Itsn2 (Intersectin 2), Rattus norvegicus [M0R7A6]

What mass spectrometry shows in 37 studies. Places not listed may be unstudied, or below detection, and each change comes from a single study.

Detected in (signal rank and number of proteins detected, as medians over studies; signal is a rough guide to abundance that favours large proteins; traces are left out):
  NR8383 cells  rank 1500 of 6000 (1 study)
  cardiomyocytes  rank 1400 of 5500 (1 study)
  frontal cortex  rank 1700 of 5800 (2 studies, 1200 to 2200)
  heart  rank 1900 of 6500 (2 studies, 1100 to 2700)
  atrial cardiomyocytes  rank 1600 of 4400 (1 study)
  bone marrow mesenchymal stromal cells  rank 2200 of 7300 (1 study)
  left ventricle  rank 2000 of 5400 (1 study)
  right ventricle  rank 2000 of 5300 (1 study)
  kidney  rank 2500 of 7600 (2 studies, 2000 to 3100)
  medial prefrontal cortex  rank 2000 of 4500 (1 study)
  medial amygdala  rank 2100 of 4500 (1 study)
  prostate  rank 1900 of 3900 (1 study)
  lung  rank 2800 of 7600 (2 studies, 2300 to 3200)
  thymus  rank 2000 of 3800 (1 study)
  hippocampus  rank 2300 of 5000 (6 studies, 1700 to 3100)
  INS-1 cells  rank 2300 of 5000 (1 study)
  neurointermediate lobe of pituitary  rank 3100 of 7400 (2 studies, 2300 to 3800)
  INS-1E cells  rank 3600 of 10000 (1 study)
  heart left ventricle  rank 2100 of 3400 (1 study)
  right atrium  rank 2800 of 5700 (1 study)
  left atrium  rank 2900 of 5600 (1 study)
  PC12 cells  rank 2400 of 3900 (1 study)
  glomerulus  rank 3100 of 6200 (1 study)
  cultured neuronal cells  rank 3100 of 6300 (1 study)
  liver  rank 2700 of 4600 (3 studies, 200 to 3000)
  nucleus accumbens  rank 3100 of 5900 (2 studies, 2200 to 4100)
  spinal cord  rank 3600 of 6700 (2 studies, 3000 to 4300)
  kidney tubules  rank 3700 of 5900 (1 study)
  primitive heart tube  rank 4800 of 7100 (1 study)

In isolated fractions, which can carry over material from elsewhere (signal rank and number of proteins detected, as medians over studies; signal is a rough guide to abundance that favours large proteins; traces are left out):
  INS-1E cells, nucleus  rank 1300 of 9300 (1 study)
  frontal cortex, synaptosomes  rank 1200 of 6700 (1 study)

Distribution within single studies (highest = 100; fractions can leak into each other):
  left ventricle 100, right ventricle 94, left atrium 46, right atrium 44
  fractions of INS-1E cells: nucleus 100, whole 17, membranes 11, cytoplasm 8

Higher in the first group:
  doxorubicin vs saline — hearts of young Sprague-Dawley rats, males and females pooled — 2.1× (n=6)

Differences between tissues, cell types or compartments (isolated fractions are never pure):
  cytoplasm vs total lysate — Rattus norvegicus INS-1E cells — 2.8× lower (n=3)
  membrane fraction vs total lysate — Rattus norvegicus INS-1E cells — 1.8× lower (n=3)
  nucleus vs total lysate — Rattus norvegicus INS-1E cells — 5.5× higher (n=3)
  left atrium vs left ventricle — heart tissue of rats — 2.2× lower (n=3)
  right atrium vs right ventricle — heart tissue of rats — 2.1× lower (n=3)

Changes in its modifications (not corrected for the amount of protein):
  S211 phosphorylation (M0R7A6): aripiprazole vs untreated — differentiated rat L6 myotubes — 1.7× higher (n=4)
  S226 phosphorylation (M0R7A6): aripiprazole vs untreated — differentiated rat L6 myotubes — quantified only in aripiprazole (n=4)
  S903 phosphorylation (M0R7A6): thapsigargin vs untreated — differentiated rat L6 myotubes — 2.1× lower (n=4)
  S908 phosphorylation (M0R7A6): thapsigargin vs untreated — differentiated rat L6 myotubes — 2.1× lower (n=4)